**Rattus norvegicus Ptprz1 (Receptor-type tyrosine-protein phosphatase zeta) [Q62656]**

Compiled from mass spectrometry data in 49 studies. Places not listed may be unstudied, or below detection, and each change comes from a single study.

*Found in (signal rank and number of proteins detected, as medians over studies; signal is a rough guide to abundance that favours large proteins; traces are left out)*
  cerebral cortex | #180 of 3900 (1 study)
  medial amygdala | #210 of 4500 (1 study)
  lateral septum | #190 of 3800 (1 study)
  hippocampus | #340 of 4200 (10 studies, middle half 260 to 490)
  nucleus accumbens | #400 of 5900 (2 studies, 360 to 440)
  spinal cord | #420 of 5500 (4 studies, 150 to 760)
  cerebrospinal fluid | #160 of 730 (2 studies, 140 to 170)
  trigeminal ganglion | #420 of 4800 (1 study)
  neocortex | #370 of 3300 (1 study)
  frontal cortex | #510 of 5800 (2 studies, 360 to 670)
  brain | #380 of 3000 (8 studies, middle half 310 to 450)
  visual cortex | #340 of 1900 (1 study)
  medial prefrontal cortex | #660 of 4500 (1 study)
  cerebellar white matter | #1200 of 4900 (1 study)
  cerebellum molecular layer | #1300 of 5100 (1 study)
  spinal dorsal horn | #790 of 1700 (1 study)
  INS-1 832/13 cells | #1400 of 3200 (1 study)
  INS-1E cells | #3100 of 10000 (1 study)
  cortical neurons | #2200 of 4700 (1 study)
  liver | #2500 of 5000 (2 studies, 1500 to 3500)
  neurointermediate lobe of pituitary | #3200 of 7400 (2 studies, 2700 to 3700)

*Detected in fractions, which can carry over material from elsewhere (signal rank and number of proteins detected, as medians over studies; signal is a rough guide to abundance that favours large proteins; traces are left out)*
  cortical neurons, cell surface | #34 of 830 (1 study)
  prefrontal cortex, non-synaptic mitochondria | #130 of 960 (1 study)
  frontal cortex, synaptosomes | #440 of 6700 (1 study)
  prefrontal cortex, synaptosol | #190 of 850 (1 study)
  hippocampus, synaptoneurosomes | #480 of 3800 (1 study)
  prefrontal cortex, cytosol | #300 of 1200 (2 studies)
  striatum, membranes | #460 of 2400 (1 study)
  hippocampus, synaptosomes | #470 of 2100 (1 study)
  prefrontal cortex, synaptosomes | #430 of 1800 (1 study)
  INS-1E cells, nucleus | #2000 of 9300 (1 study)
  INS-1E cells, membranes | #2300 of 9300 (1 study)

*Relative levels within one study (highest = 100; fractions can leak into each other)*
  brain 100
  fractions of INS-1E cells: nucleus 100, membranes 76, whole 50, cytoplasm 9

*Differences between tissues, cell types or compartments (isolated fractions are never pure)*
  synaptic vesicle fraction vs synaptosome fraction, in Rattus norvegicus brain: 3.9-fold lower (n=3)
  brain vs liver, in Rattus norvegicus: quantified only in brain (n=3)
  cytoplasm vs total lysate, in Rattus norvegicus INS-1E cells: 8.8-fold lower (n=3)
  nucleus vs total lysate, in Rattus norvegicus INS-1E cells: 1.9-fold higher (n=3)
  liver vs brain, in Rattus norvegicus: 9.1-fold lower (n=8, technical repeats)